**Bos taurus ACO1 – Cytoplasmic aconitate hydratase**

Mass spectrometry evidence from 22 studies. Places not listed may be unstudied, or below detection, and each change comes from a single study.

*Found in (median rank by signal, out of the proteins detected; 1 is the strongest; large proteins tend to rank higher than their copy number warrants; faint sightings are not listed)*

  kidney; no. 57 of 5200 (1 study)
  rumen epithelium; no. 120 of 3000 (1 study)
  liver; no. 65 of 720 (1 study)
  milk somatic cells; no. 97 of 1500 (1 study)
  submandibular gland; no. 180 of 3100 (1 study)
  rumen wall; no. 83 of 560 (1 study)
  arcuate nucleus; no. 310 of 4300 (1 study)
  yogurt (microbial community with Bos taurus); no. 120 of 580 (1 study)
  anterior pituitary; no. 310 of 3800 (1 study)
  MDBK cells; no. 500 of 3100 (1 study)
  MDBK cells (Bos taurus with Caprine alphaherpesvirus 1); no. 570 of 3100 (1 study)
  testis; no. 840 of 4400 (1 study)
  peripheral blood lymphocytes; no. 620 of 1900 (1 study)
  cottage cheese (microbial community with Bos taurus); no. 390 of 700 (1 study)
  myoblasts; no. 1300 of 4800 (1 study)
  vitreous humor; no. 660 of 1200 (1 study)
  corpus luteum; no. 820 of 1700 (1 study)
  granulosa cells; no. 1300 of 4100 (1 study)
  sperm; no. 1300 of 2500 (1 study)
  endometrial epithelial cells; no. 1100 of 1700 (1 study)

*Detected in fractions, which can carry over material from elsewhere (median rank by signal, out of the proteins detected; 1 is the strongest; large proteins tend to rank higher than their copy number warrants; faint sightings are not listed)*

  uterine fluid, extracellular vesicles; no. 140 of 1600 (2 studies, 120 to 170)
  milk, extracellular vesicles; no. 100 of 500 (1 study)
  fetal bovine serum, small extracellular vesicles; no. 200 of 800 (1 study)
  ovarian medulla, decellularized extracellular matrix; no. 580 of 2200 (1 study)
  oviduct, decellularized extracellular matrix; no. 620 of 2500 (1 study)

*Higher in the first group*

  small extracellular vesicles isolated by ultracentrifugation from foetal bovine serum | heat inactivation after EV depletion vs no heat inactivation | 4.3x (n=3)
  small extracellular vesicles isolated by ultracentrifugation from foetal bovine serum | heat inactivation after EV depletion vs heat inactivation before EV depletion | 5.4x (n=3)

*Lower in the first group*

  peripheral blood lymphocytes of cows whose calves had bovine neonatal pancytopenia (immune deviant phenotype) | pokeweed mitogen (48 h) vs unstimulated, in BNP immune deviant cows | 3.7x (n=2)